# Ribose-5-phosphate isomerase (RKI1) in Candida albicans

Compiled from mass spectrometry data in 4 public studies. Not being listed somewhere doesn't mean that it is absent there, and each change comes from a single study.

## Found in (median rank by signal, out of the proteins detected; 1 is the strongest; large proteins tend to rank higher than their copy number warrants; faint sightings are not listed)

- cultured cells; #950 of 3600 (3 studies, 740 to 1400)
- bone marrow-derived macrophages (Mus musculus with Candida albicans); #3200 of 9300 (1 study)

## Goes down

- gid5 deletion vs wild type [Candida albicans cells]: 1.6x (n=3)